## Oligopeptide transport system integral membrane protein (SCO5478), Streptomyces coelicolor

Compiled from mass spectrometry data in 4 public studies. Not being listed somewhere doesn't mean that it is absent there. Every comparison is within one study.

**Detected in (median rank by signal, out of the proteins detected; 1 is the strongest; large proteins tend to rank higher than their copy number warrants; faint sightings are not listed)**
* cultured cells | rank 1000 of 1900 (4 studies, 620 to 1200)

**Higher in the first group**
* 65 h vs 33 h after inoculation (after vs before phosphate depletion) — mycelium of Streptomyces coelicolor M1152 from batch fermentations — 2.1x (n=3)

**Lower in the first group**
* strain 9H1A vs wild type — Streptomyces coelicolor colonies grown on SFM agar — 2.1x (n=3)
* strain 9H1B vs wild type — Streptomyces coelicolor colonies grown on SFM agar — 2.3x (n=3)